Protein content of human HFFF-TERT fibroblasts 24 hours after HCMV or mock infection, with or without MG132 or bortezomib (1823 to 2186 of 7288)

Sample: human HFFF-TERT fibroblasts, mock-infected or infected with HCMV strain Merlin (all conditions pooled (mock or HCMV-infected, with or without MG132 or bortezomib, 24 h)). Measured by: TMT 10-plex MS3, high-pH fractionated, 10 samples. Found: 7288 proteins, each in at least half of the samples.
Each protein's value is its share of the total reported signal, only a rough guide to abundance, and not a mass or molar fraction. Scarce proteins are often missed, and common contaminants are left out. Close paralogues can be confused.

RPS28 (Small ribosomal subunit protein eS28) [P62857]: 0.013%; CCDC25 (Coiled-coil domain-containing protein 25) [Q86WR0]: 0.013%; TRRAP (Transformation/transcription domain-associated protein) [Q9Y4A5]: 0.013%; PFDN6 (Prefoldin subunit 6) [O15212]: 0.013%; SNX2 (Sorting nexin-2) [O60749]: 0.013%; TEX2 (Testis-expressed protein 2) [Q8IWB9]: 0.013%; DHX36 (ATP-dependent DNA/RNA helicase DHX36) [Q9H2U1]: 0.013%; KPNA1 (Importin subunit alpha-5) [P52294]: 0.013%; AP2S1 (AP-2 complex subunit sigma) [P53680]: 0.013%; SRSF5 (Serine/arginine-rich splicing factor 5) [Q13243]: 0.013%; SYNM (Synemin) [O15061]: 0.013%; GOLGA1 (Golgin subfamily A member 1) [Q92805]: 0.013%; WDHD1 (WD repeat and HMG-box DNA-binding protein 1) [O75717]: 0.013%; IWS1 (Protein IWS1 homolog) [Q96ST2]: 0.013%; RAB5B (Ras-related protein Rab-5B) [P61020]: 0.013%; LAMA2 (Laminin subunit alpha-2) [P24043]: 0.013%; RPL36 (Large ribosomal subunit protein eL36) [Q9Y3U8]: 0.013%; WASH2P (WAS protein family homolog 2) [Q6VEQ5]: 0.013%; HOMER3 (Homer protein homolog 3) [Q9NSC5]: 0.013%; PFKM (ATP-dependent 6-phosphofructokinase, muscle type) [P08237]: 0.013%; PRRC1 (Protein PRRC1) [Q96M27]: 0.013%; MRPS31 (Small ribosomal subunit protein mS31) [Q92665]: 0.013%; ABLIM3 (Actin-binding LIM protein 3) [O94929]: 0.013%; SMARCE1 (SWI/SNF-related matrix-associated actin-dependent regulator of chromatin subfamily E member 1) [Q969G3]: 0.013%; PCNT (Pericentrin) [O95613]: 0.013%.
WDR82 (WD repeat-containing protein 82) [Q6UXN9]: 0.013%; SCAF1 (Splicing factor, arginine/serine-rich 19) [Q9H7N4]: 0.013%; SF3B6 (Splicing factor 3B subunit 6) [Q9Y3B4]: 0.013%; RAB11B (Ras-related protein Rab-11B) [Q15907]: 0.013%; TRAPPC8 (Trafficking protein particle complex subunit 8) [Q9Y2L5]: 0.013%; TWF2 (Twinfilin-2) [Q6IBS0]: 0.013%; CMAS (N-acylneuraminate cytidylyltransferase) [Q8NFW8]: 0.013%; KRR1 (KRR1 small subunit processome component homolog) [Q13601]: 0.013%; HEXA (Beta-hexosaminidase subunit alpha) [P06865]: 0.013%; MAT2B (Methionine adenosyltransferase 2 subunit beta) [Q9NZL9]: 0.013%; ATP12A (Potassium-transporting ATPase alpha chain 2) [P54707]: 0.013%; RIGI (Antiviral innate immune response receptor RIG-I) [O95786]: 0.013%; TGFBI (Transforming growth factor-beta-induced protein ig-h3) [Q15582]: 0.013%; CLTA (Clathrin light chain A) [P09496]: 0.013%; SETD3 (Actin-histidine N-methyltransferase) [Q86TU7]: 0.013%; VPS29 (Vacuolar protein sorting-associated protein 29) [Q9UBQ0]: 0.013%; PPP2R5D (Serine/threonine-protein phosphatase 2A 56 kDa regulatory subunit delta isoform) [Q14738]: 0.013%; DLG1 (Disks large homolog 1) [Q12959]: 0.013%; OCRL (Inositol polyphosphate 5-phosphatase OCRL) [Q01968]: 0.013%; SEH1L (Nucleoporin SEH1) [Q96EE3]: 0.013%; AKR7A2 (Aflatoxin B1 aldehyde reductase member 2) [O43488]: 0.013%; SRSF9 (Serine/arginine-rich splicing factor 9) [Q13242]: 0.013%; LZIC (Protein LZIC) [Q8WZA0]: 0.013%; PRKG1 (cGMP-dependent protein kinase 1) [Q13976]: 0.013%; STT3B (Dolichyl-diphosphooligosaccharide--protein glycosyltransferase subunit STT3B) [Q8TCJ2]: 0.013%.
TIAL1 (Nucleolysin TIAR) [Q01085]: 0.013%; CD99 (CD99 antigen) [P14209]: 0.013%; ST13 (Hsc70-interacting protein) [P50502]: 0.013%; CHMP1B (Charged multivesicular body protein 1b) [Q7LBR1]: 0.013%; KMT2A (Histone-lysine N-methyltransferase 2A) [Q03164]: 0.013%; ALDH2 (Aldehyde dehydrogenase, mitochondrial) [P05091]: 0.013%; DHX38 (Pre-mRNA-splicing factor ATP-dependent RNA helicase PRP16) [Q92620]: 0.013%; PRPF4 (U4/U6 small nuclear ribonucleoprotein Prp4) [O43172]: 0.013%; AP3M1 (AP-3 complex subunit mu-1) [Q9Y2T2]: 0.013%; ELOC (Elongin-C) [Q15369]: 0.013%; GNA13 (Guanine nucleotide-binding protein subunit alpha-13) [Q14344]: 0.013%; PLAA (Phospholipase A-2-activating protein) [Q9Y263]: 0.013%; DDX56 (Probable ATP-dependent RNA helicase DDX56) [Q9NY93]: 0.013%; SERPINB8 (Serpin B8) [P50452]: 0.013%; PSME3 (Proteasome activator complex subunit 3) [P61289]: 0.013%; JCAD (Junctional cadherin 5-associated protein) [Q9P266]: 0.013%; NUP88 (Nuclear pore complex protein Nup88) [Q99567]: 0.013%; GRSF1 (G-rich sequence factor 1) [Q12849]: 0.013%; ADAM10 (Disintegrin and metalloproteinase domain-containing protein 10) [O14672]: 0.013%; ATXN10 (Ataxin-10) [Q9UBB4]: 0.013%; EFL1 (Elongation factor-like GTPase 1) [Q7Z2Z2]: 0.013%; UPF2 (Regulator of nonsense transcripts 2) [Q9HAU5]: 0.013%; PDAP1 (28 kDa heat- and acid-stable phosphoprotein) [Q13442]: 0.013%; CYFIP1 (Cytoplasmic FMR1-interacting protein 1) [Q7L576]: 0.013%; GPC1 (Glypican-1) [P35052]: 0.013%.
HMGCS1 (Hydroxymethylglutaryl-CoA synthase, cytoplasmic) [Q01581]: 0.013%; GFUS (GDP-L-fucose synthase) [Q13630]: 0.013%; TPMT (Thiopurine S-methyltransferase) [P51580]: 0.013%; CASP1 (Caspase-1) [P29466]: 0.013%; TACC2 (Transforming acidic coiled-coil-containing protein 2) [O95359]: 0.013%; ERAP2 (Endoplasmic reticulum aminopeptidase 2) [Q6P179]: 0.013%; DCTN3 (Dynactin subunit 3) [O75935]: 0.013%; HNRNPLL (Heterogeneous nuclear ribonucleoprotein L-like) [Q8WVV9]: 0.013%; KIF15 (Kinesin-like protein KIF15) [Q9NS87]: 0.013%; POP1 (Ribonucleases P/MRP protein subunit POP1) [Q99575]: 0.013%; TRMT10C (tRNA methyltransferase 10 homolog C) [Q7L0Y3]: 0.013%; RELCH (RAB11-binding protein RELCH) [Q9P260]: 0.013%; MRPL46 (Large ribosomal subunit protein mL46) [Q9H2W6]: 0.013%; CCDC22 (Coiled-coil domain-containing protein 22) [O60826]: 0.013%; POLR3A (DNA-directed RNA polymerase III subunit RPC1) [O14802]: 0.013%; MAP3K20 (Mitogen-activated protein kinase kinase kinase 20) [Q9NYL2]: 0.013%; PRPS1 (Ribose-phosphate pyrophosphokinase 1) [P60891]: 0.013%; ACP1 (Low molecular weight phosphotyrosine protein phosphatase) [P24666]: 0.013%; PML (Protein PML) [P29590]: 0.013%; BRD4 (Bromodomain-containing protein 4) [O60885]: 0.013%; TBCE (Tubulin-specific chaperone E) [Q15813]: 0.013%; NCLN (BOS complex subunit NCLN) [Q969V3]: 0.013%; SRGAP2 (SLIT-ROBO Rho GTPase-activating protein 2) [O75044]: 0.013%; HERC1 (Probable E3 ubiquitin-protein ligase HERC1) [Q15751]: 0.013%; BLMH (Bleomycin hydrolase) [Q13867]: 0.013%.
SUGP1 (SURP and G-patch domain-containing protein 1) [Q8IWZ8]: 0.013%; NDUFA5 (NADH dehydrogenase [ubiquinone] 1 alpha subcomplex subunit 5) [Q16718]: 0.013%; MCAM (Cell surface glycoprotein MUC18) [P43121]: 0.013%; ZNF207 (BUB3-interacting and GLEBS motif-containing protein ZNF207) [O43670]: 0.013%; NMT1 (Glycylpeptide N-tetradecanoyltransferase 1) [P30419]: 0.013%; GRN (Progranulin) [P28799]: 0.013%; DDAH1 (N(G),N(G)-dimethylarginine dimethylaminohydrolase 1) [O94760]: 0.013%; HTATIP2 (Protein HTATIP2) [Q9BUP3]: 0.013%; DNTTIP2 (Deoxynucleotidyltransferase terminal-interacting protein 2) [Q5QJE6]: 0.013%; ATP6V1D (V-type proton ATPase subunit D) [Q9Y5K8]: 0.013%; HIP1R (Huntingtin-interacting protein 1-related protein) [O75146]: 0.013%; TIGAR (Fructose-2,6-bisphosphatase TIGAR) [Q9NQ88]: 0.013%; PPP2R2A (Serine/threonine-protein phosphatase 2A 55 kDa regulatory subunit B alpha isoform) [P63151]: 0.013%; FXR2 (RNA-binding protein FXR2) [P51116]: 0.013%; RFTN1 (Raftlin) [Q14699]: 0.013%; YY1 (Transcriptional repressor protein YY1) [P25490]: 0.013%; IKBKG (NF-kappa-B essential modulator) [Q9Y6K9]: 0.013%; CCDC102A (Coiled-coil domain-containing protein 102A) [Q96A19]: 0.013%; CNPY3 (Protein canopy homolog 3) [Q9BT09]: 0.012%; ZC3H11A (Zinc finger CCCH domain-containing protein 11A) [O75152]: 0.012%; NEDD1 (Protein NEDD1) [Q8NHV4]: 0.012%; SPARC (SPARC) [P09486]: 0.012%; PC (Pyruvate carboxylase, mitochondrial) [P11498]: 0.012%; GORASP2 (Golgi reassembly-stacking protein 2) [Q9H8Y8]: 0.012%; AIMP2 (Aminoacyl tRNA synthase complex-interacting multifunctional protein 2) [Q13155]: 0.012%.
UAP1L1 (UDP-N-acetylhexosamine pyrophosphorylase-like protein 1) [Q3KQV9]: 0.012%; CPD (Carboxypeptidase D) [O75976]: 0.012%; PIK3C3 (Phosphatidylinositol 3-kinase catalytic subunit type 3) [Q8NEB9]: 0.012%; SYAP1 (Synapse-associated protein 1) [Q96A49]: 0.012%; CDK11B (Cyclin-dependent kinase 11B) [P21127]: 0.012%; IFIT5 (Interferon-induced protein with tetratricopeptide repeats 5) [Q13325]: 0.012%; PSMB4 (Proteasome subunit beta type-4) [P28070]: 0.012%; CAMSAP2 (Calmodulin-regulated spectrin-associated protein 2) [Q08AD1]: 0.012%; PPIG (Peptidyl-prolyl cis-trans isomerase G) [Q13427]: 0.012%; PAWR (PRKC apoptosis WT1 regulator protein) [Q96IZ0]: 0.012%; H1-2 (Histone H1.2) [P16403]: 0.012%; TBC1D15 (TBC1 domain family member 15) [Q8TC07]: 0.012%; FAF1 (FAS-associated factor 1) [Q9UNN5]: 0.012%; PPM1A (Protein phosphatase 1A) [P35813]: 0.012%; NFKB2 (Nuclear factor NF-kappa-B p100 subunit) [Q00653]: 0.012%; ANP32E (Acidic leucine-rich nuclear phosphoprotein 32 family member E) [Q9BTT0]: 0.012%; NF2 (Merlin) [P35240]: 0.012%; GLUL (Glutamine synthetase) [P15104]: 0.012%; SCAF11 (Protein SCAF11) [Q99590]: 0.012%; VAPB (Vesicle-associated membrane protein-associated protein B/C) [O95292]: 0.012%; DCPS (m7GpppX diphosphatase) [Q96C86]: 0.012%; NRDC (Nardilysin) [O43847]: 0.012%; PEPD (Xaa-Pro dipeptidase) [P12955]: 0.012%; WDR3 (WD repeat-containing protein 3) [Q9UNX4]: 0.012%; TUBB2A (Tubulin beta-2A chain) [Q13885]: 0.012%.
ARFIP1 (Arfaptin-1) [P53367]: 0.012%; MTAP (S-methyl-5'-thioadenosine phosphorylase) [Q13126]: 0.012%; ENG (Endoglin) [P17813]: 0.012%; PPP5C (Serine/threonine-protein phosphatase 5) [P53041]: 0.012%; HS1BP3 (HCLS1-binding protein 3) [Q53T59]: 0.012%; RAB21 (Ras-related protein Rab-21) [Q9UL25]: 0.012%; WDR43 (WD repeat-containing protein 43) [Q15061]: 0.012%; STAM2 (Signal transducing adapter molecule 2) [O75886]: 0.012%; DDX54 (ATP-dependent RNA helicase DDX54) [Q8TDD1]: 0.012%; UFC1 (Ubiquitin-fold modifier-conjugating enzyme 1) [Q9Y3C8]: 0.012%; GNG12 (Guanine nucleotide-binding protein G(I)/G(S)/G(O) subunit gamma-12) [Q9UBI6]: 0.012%; SERF2 (Small EDRK-rich factor 2) [P84101]: 0.012%; NHERF2 (Na(+)/H(+) exchange regulatory cofactor NHE-RF2) [Q15599]: 0.012%; S100A13 (Protein S100-A13) [Q99584]: 0.012%; APRT (Adenine phosphoribosyltransferase) [P07741]: 0.012%; SEL1L (Protein sel-1 homolog 1) [Q9UBV2]: 0.012%; SDCBP (Syntenin-1) [O00560]: 0.012%; NUB1 (NEDD8 ultimate buster 1) [Q9Y5A7]: 0.012%; REEP5 (Receptor expression-enhancing protein 5) [Q00765]: 0.012%; DDR2 (Discoidin domain-containing receptor 2) [Q16832]: 0.012%; MLH1 (DNA mismatch repair protein Mlh1) [P40692]: 0.012%; ARFGAP2 (ADP-ribosylation factor GTPase-activating protein 2) [Q8N6H7]: 0.012%; RAB23 (Ras-related protein Rab-23) [Q9ULC3]: 0.012%; CBS (Cystathionine beta-synthase) [P35520]: 0.012%; DCTN6 (Dynactin subunit 6) [O00399]: 0.012%.
ACAA1 (3-ketoacyl-CoA thiolase, peroxisomal) [P09110]: 0.012%; GYG1 (Glycogenin-1) [P46976]: 0.012%; ARHGEF17 (Rho guanine nucleotide exchange factor 17) [Q96PE2]: 0.012%; BIN3 (Bridging integrator 3) [Q9NQY0]: 0.012%; IRF2BP1 (Interferon regulatory factor 2-binding protein 1) [Q8IU81]: 0.012%; TIMP3 (Metalloproteinase inhibitor 3) [P35625]: 0.012%; SNRPG (Small nuclear ribonucleoprotein G) [P62308]: 0.012%; PDZRN3 (E3 ubiquitin-protein ligase PDZRN3) [Q9UPQ7]: 0.012%; FARP1 (FERM, ARHGEF and pleckstrin domain-containing protein 1) [Q9Y4F1]: 0.012%; EPN1 (Epsin-1) [Q9Y6I3]: 0.012%; POGLUT1 (Protein O-glucosyltransferase 1) [Q8NBL1]: 0.012%; PAK3 (Serine/threonine-protein kinase PAK 3) [O75914]: 0.012%; BCL2L2 (Bcl-2-like protein 2) [Q92843]: 0.012%; CCN2 (CCN family member 2) [P29279]: 0.012%; TRAFD1 (TRAF-type zinc finger domain-containing protein 1) [O14545]: 0.012%; ARHGAP12 (Rho GTPase-activating protein 12) [Q8IWW6]: 0.012%; PPIE (Peptidyl-prolyl cis-trans isomerase E) [Q9UNP9]: 0.012%; POLR1A (DNA-directed RNA polymerase I subunit RPA1) [O95602]: 0.012%; NCBP1 (Nuclear cap-binding protein subunit 1) [Q09161]: 0.012%; MECP2 (Methyl-CpG-binding protein 2) [P51608]: 0.012%; PDXK (Pyridoxal kinase) [O00764]: 0.012%; TSFM (Elongation factor Ts, mitochondrial) [P43897]: 0.012%; TNS2 (Tensin-2) [Q63HR2]: 0.012%; NPC2 (NPC intracellular cholesterol transporter 2) [P61916]: 0.012%; NDUFV1 (NADH dehydrogenase [ubiquinone] flavoprotein 1, mitochondrial) [P49821]: 0.012%.
MCM3AP (Germinal-center associated nuclear protein) [O60318]: 0.012%; LARP4 (La-related protein 4) [Q71RC2]: 0.012%; PRKACB (cAMP-dependent protein kinase catalytic subunit beta) [P22694]: 0.012%; SPEN (Msx2-interacting protein) [Q96T58]: 0.012%; PLCB1 (1-phosphatidylinositol 4,5-bisphosphate phosphodiesterase beta-1) [Q9NQ66]: 0.012%; SLC25A12 (Electrogenic aspartate/glutamate antiporter SLC25A12, mitochondrial) [O75746]: 0.012%; CRYAB (Alpha-crystallin B chain) [P02511]: 0.012%; MMUT (Methylmalonyl-CoA mutase, mitochondrial) [P22033]: 0.012%; TECR (Very-long-chain enoyl-CoA reductase) [Q9NZ01]: 0.012%; FDXR (NADPH:adrenodoxin oxidoreductase, mitochondrial) [P22570]: 0.012%; FDPS (Farnesyl pyrophosphate synthase) [P14324]: 0.012%; H2AZ1 (Histone H2A.Z) [P0C0S5]: 0.012%; NOL11 (Nucleolar protein 11) [Q9H8H0]: 0.012%; TMEM214 (Transmembrane protein 214) [Q6NUQ4]: 0.012%; TOM1L2 (TOM1-like protein 2) [Q6ZVM7]: 0.012%; TCEAL4 (Transcription elongation factor A protein-like 4) [Q96EI5]: 0.012%; GFM1 (Elongation factor G, mitochondrial) [Q96RP9]: 0.012%; MYPN (Myopalladin) [Q86TC9]: 0.012%; ARPIN (Arpin) [Q7Z6K5]: 0.012%; UBASH3B (Ubiquitin-associated and SH3 domain-containing protein B) [Q8TF42]: 0.012%; SRSF3 (Serine/arginine-rich splicing factor 3) [P84103]: 0.012%; ETFDH (Electron transfer flavoprotein-ubiquinone oxidoreductase, mitochondrial) [Q16134]: 0.012%; PHLDB2 (Pleckstrin homology-like domain family B member 2) [Q86SQ0]: 0.012%; PSMB5 (Proteasome subunit beta type-5) [P28074]: 0.012%; RPS27 (Small ribosomal subunit protein eS27) [P42677]: 0.012%.
GMDS (GDP-mannose 4,6 dehydratase) [O60547]: 0.012%; NSRP1 (Nuclear speckle splicing regulatory protein 1) [Q9H0G5]: 0.012%; DDX20 (Probable ATP-dependent RNA helicase DDX20) [Q9UHI6]: 0.012%; ATP5MG (ATP synthase F(0) complex subunit g, mitochondrial) [O75964]: 0.012%; GCLM (Glutamate--cysteine ligase regulatory subunit) [P48507]: 0.012%; CUL2 (Cullin-2) [Q13617]: 0.012%; PRKAR2B (cAMP-dependent protein kinase type II-beta regulatory subunit) [P31323]: 0.012%; SRSF2 (Serine/arginine-rich splicing factor 2) [Q01130]: 0.012%; CDK5RAP2 (CDK5 regulatory subunit-associated protein 2) [Q96SN8]: 0.012%; FIP1L1 (Pre-mRNA 3'-end-processing factor FIP1) [Q6UN15]: 0.012%; ECH1 (Delta(3,5)-Delta(2,4)-dienoyl-CoA isomerase, mitochondrial) [Q13011]: 0.012%; SRFBP1 (Serum response factor-binding protein 1) [Q8NEF9]: 0.012%; SRM (Spermidine synthase) [P19623]: 0.012%; VAV2 (Guanine nucleotide exchange factor VAV2) [P52735]: 0.012%; NDC80 (Kinetochore protein NDC80 homolog) [O14777]: 0.012%; ZEB1 (Zinc finger E-box-binding homeobox 1) [P37275]: 0.012%; UBE4B (Ubiquitin conjugation factor E4 B) [O95155]: 0.012%; JPT2 (Jupiter microtubule associated homolog 2) [Q9H910]: 0.012%; THYN1 (Thymocyte nuclear protein 1) [Q9P016]: 0.012%; CIT (Citron Rho-interacting kinase) [O14578]: 0.012%; DDX47 (Probable ATP-dependent RNA helicase DDX47) [Q9H0S4]: 0.012%; ACBD3 (Golgi resident protein GCP60) [Q9H3P7]: 0.012%; NCOA7 (Nuclear receptor coactivator 7) [Q8NI08]: 0.012%; ANK1 (Ankyrin-1) [P16157]: 0.012%; TBC1D8B (TBC1 domain family member 8B) [Q0IIM8]: 0.012%.
SLMAP (Sarcolemmal membrane-associated protein) [Q14BN4]: 0.012%; NIFK (MKI67 FHA domain-interacting nucleolar phosphoprotein) [Q9BYG3]: 0.012%; PDCD5 (Programmed cell death protein 5) [O14737]: 0.012%; TOM1 (Target of Myb1 membrane trafficking protein) [O60784]: 0.012%; POSTN (Periostin) [Q15063]: 0.012%; KIF4A (Chromosome-associated kinesin KIF4A) [O95239]: 0.012%; RAP1B (Ras-related protein Rap-1b) [P61224]: 0.012%; UL54 (DNA polymerase catalytic subunit) [Q6SW77] from Human cytomegalovirus: 0.012%; SRPRB (Signal recognition particle receptor subunit beta) [Q9Y5M8]: 0.012%; STK38L (Serine/threonine-protein kinase 38-like) [Q9Y2H1]: 0.012%; DDB2 (DNA damage-binding protein 2) [Q92466]: 0.012%; MCCC2 (Methylcrotonoyl-CoA carboxylase beta chain, mitochondrial) [Q9HCC0]: 0.012%; PANK4 (4'-phosphopantetheine phosphatase) [Q9NVE7]: 0.012%; RRAS (Ras-related protein R-Ras) [P10301]: 0.012%; NDUFA9 (NADH dehydrogenase [ubiquinone] 1 alpha subcomplex subunit 9, mitochondrial) [Q16795]: 0.012%; IDI1 (Isopentenyl-diphosphate Delta-isomerase 1) [Q13907]: 0.012%; EIF1B (Eukaryotic translation initiation factor 1b) [O60739]: 0.012%; GULP1 (PTB domain-containing engulfment adapter protein 1) [Q9UBP9]: 0.012%; CHD2 (Chromodomain-helicase-DNA-binding protein 2) [O14647]: 0.012%; NLN (Neurolysin, mitochondrial) [Q9BYT8]: 0.012%; DIS3L2 (DIS3-like exonuclease 2) [Q8IYB7]: 0.012%; TMTC3 (Protein O-mannosyl-transferase TMTC3) [Q6ZXV5]: 0.012%; ITGA4 (Integrin alpha-4) [P13612]: 0.012%; FAHD1 (Oxaloacetate tautomerase FAHD1, mitochondrial) [Q6P587]: 0.012%; SNX27 (Sorting nexin-27) [Q96L92]: 0.012%.
FKBP3 (Peptidyl-prolyl cis-trans isomerase FKBP3) [Q00688]: 0.012%; SRSF6 (Serine/arginine-rich splicing factor 6) [Q13247]: 0.012%; PHIP (PH-interacting protein) [Q8WWQ0]: 0.012%; RABGEF1 (Rab5 GDP/GTP exchange factor) [Q9UJ41]: 0.012%; BLVRA (Biliverdin reductase A) [P53004]: 0.012%; DHX16 (Pre-mRNA-splicing factor ATP-dependent RNA helicase DHX16) [O60231]: 0.012%; GAPVD1 (GTPase-activating protein and VPS9 domain-containing protein 1) [Q14C86]: 0.012%; ATG16L1 (Autophagy-related protein 16-1) [Q676U5]: 0.012%; RRP9 (U3 small nucleolar RNA-interacting protein 2) [O43818]: 0.012%; CLPTM1 (Putative lipid scramblase CLPTM1) [O96005]: 0.012%; OXR1 (Oxidation resistance protein 1) [Q8N573]: 0.012%; RBM26 (RNA-binding protein 26) [Q5T8P6]: 0.011%; CLMP (CXADR-like membrane protein) [Q9H6B4]: 0.011%; LOXL2 (Lysyl oxidase homolog 2) [Q9Y4K0]: 0.011%; CLCC1 (Chloride channel CLIC-like protein 1) [Q96S66]: 0.011%; ATP6V1H (V-type proton ATPase subunit H) [Q9UI12]: 0.011%; THBS2 (Thrombospondin-2) [P35442]: 0.011%; RRP1B (Ribosomal RNA processing protein 1 homolog B) [Q14684]: 0.011%; STAU2 (Double-stranded RNA-binding protein Staufen homolog 2) [Q9NUL3]: 0.011%; MACO1 (Macoilin) [Q8N5G2]: 0.011%; RRP1 (Ribosomal RNA processing protein 1 homolog A) [P56182]: 0.011%; APBB2 (Amyloid beta precursor protein binding family B member 2) [Q92870]: 0.011%; BCAS2 (Pre-mRNA-splicing factor SPF27) [O75934]: 0.011%; DCTN4 (Dynactin subunit 4) [Q9UJW0]: 0.011%; TMED2 (Transmembrane emp24 domain-containing protein 2) [Q15363]: 0.011%.
NIPBL (Nipped-B-like protein) [Q6KC79]: 0.011%; RP2 (Protein XRP2) [O75695]: 0.011%; RNF214 (RING finger protein 214) [Q8ND24]: 0.011%; HADH (Hydroxyacyl-coenzyme A dehydrogenase, mitochondrial) [Q16836]: 0.011%; ACADM (Medium-chain specific acyl-CoA dehydrogenase, mitochondrial) [P11310]: 0.011%; NUDCD1 (NudC domain-containing protein 1) [Q96RS6]: 0.011%; GPKOW (G-patch domain and KOW motifs-containing protein) [Q92917]: 0.011%; CTBP2 (C-terminal-binding protein 2) [P56545]: 0.011%; SRGAP1 (SLIT-ROBO Rho GTPase-activating protein 1) [Q7Z6B7]: 0.011%; RND3 (Rho-related GTP-binding protein RhoE) [P61587]: 0.011%; EPHA2 (Ephrin type-A receptor 2) [P29317]: 0.011%; DRG2 (Developmentally-regulated GTP-binding protein 2) [P55039]: 0.011%; PTPA (Serine/threonine-protein phosphatase 2A activator) [Q15257]: 0.011%; PELO (Protein pelota homolog) [Q9BRX2]: 0.011%; UCHL3 (Ubiquitin carboxyl-terminal hydrolase isozyme L3) [P15374]: 0.011%; EMC3 (ER membrane protein complex subunit 3) [Q9P0I2]: 0.011%; DCN (Decorin) [P07585]: 0.011%; COG3 (Conserved oligomeric Golgi complex subunit 3) [Q96JB2]: 0.011%; TRNT1 (CCA tRNA nucleotidyltransferase 1, mitochondrial) [Q96Q11]: 0.011%; EFHD1 (EF-hand domain-containing protein D1) [Q9BUP0]: 0.011%; OSBPL9 (Oxysterol-binding protein-related protein 9) [Q96SU4]: 0.011%; ALDH6A1 (Methylmalonate-semialdehyde/malonate-semialdehyde dehydrogenase [acylating], mitochondrial) [Q02252]: 0.011%; ZC3H7A (Zinc finger CCCH domain-containing protein 7A) [Q8IWR0]: 0.011%; PUM3 (Pumilio homolog 3) [Q15397]: 0.011%; SMAP2 (Stromal membrane-associated protein 2) [Q8WU79]: 0.011%.
GPS1 (COP9 signalosome complex subunit 1) [Q13098]: 0.011%; ARL3 (ADP-ribosylation factor-like protein 3) [P36405]: 0.011%; ATAD2 (ATPase family AAA domain-containing protein 2) [Q6PL18]: 0.011%; TPX2 (Targeting protein for Xklp2) [Q9ULW0]: 0.011%; CUTA (Protein CutA) [O60888]: 0.011%; DIP2B (Disco-interacting protein 2 homolog B) [Q9P265]: 0.011%; PRKAR1B (cAMP-dependent protein kinase type I-beta regulatory subunit) [P31321]: 0.011%; SCRIB (Protein scribble homolog) [Q14160]: 0.011%; HMGB3 (High mobility group protein B3) [O15347]: 0.011%; RAB6A (Ras-related protein Rab-6A) [P20340]: 0.011%; PAK1IP1 (p21-activated protein kinase-interacting protein 1) [Q9NWT1]: 0.011%; SNX4 (Sorting nexin-4) [O95219]: 0.011%; ARID4B (AT-rich interactive domain-containing protein 4B) [Q4LE39]: 0.011%; PCOLCE (Procollagen C-endopeptidase enhancer 1) [Q15113]: 0.011%; MAP7D3 (MAP7 domain-containing protein 3) [Q8IWC1]: 0.011%; PPP1R12C (Protein phosphatase 1 regulatory subunit 12C) [Q9BZL4]: 0.011%; THOC5 (THO complex subunit 5) [Q13769]: 0.011%; RARS2 (Probable arginine--tRNA ligase, mitochondrial) [Q5T160]: 0.011%; EXOC8 (Exocyst complex component 8) [Q8IYI6]: 0.011%; TOMM34 (Mitochondrial import receptor subunit TOM34) [Q15785]: 0.011%; LACTB2 (Endoribonuclease LACTB2) [Q53H82]: 0.011%; MYL3 (Myosin light chain 3) [P08590]: 0.011%; PFDN2 (Prefoldin subunit 2) [Q9UHV9]: 0.011%; ATP5PF (ATP synthase peripheral stalk subunit F6, mitochondrial) [P18859]: 0.011%; ALDH3A2 (Aldehyde dehydrogenase family 3 member A2) [P51648]: 0.011%.
UCHL5 (Ubiquitin carboxyl-terminal hydrolase isozyme L5) [Q9Y5K5]: 0.011%; PPIP5K2 (Inositol hexakisphosphate and diphosphoinositol-pentakisphosphate kinase 2) [O43314]: 0.011%; FNBP1 (Formin-binding protein 1) [Q96RU3]: 0.011%; TIPRL (TIP41-like protein) [O75663]: 0.011%; CHMP5 (Charged multivesicular body protein 5) [Q9NZZ3]: 0.011%; NUCKS1 (Nuclear ubiquitous casein and cyclin-dependent kinase substrate 1) [Q9H1E3]: 0.011%; EWSR1 (RNA-binding protein EWS) [Q01844]: 0.011%; SQLE (Squalene monooxygenase) [Q14534]: 0.011%; STON1 (Stonin-1) [Q9Y6Q2]: 0.011%; MAPK3 (Mitogen-activated protein kinase 3) [P27361]: 0.011%; DHCR24 (Delta(24)-sterol reductase) [Q15392]: 0.011%; MRPL53 (Large ribosomal subunit protein mL53) [Q96EL3]: 0.011%; MIA2 (Melanoma inhibitory activity protein 2) [Q96PC5]: 0.011%; MVD (Diphosphomevalonate decarboxylase) [P53602]: 0.011%.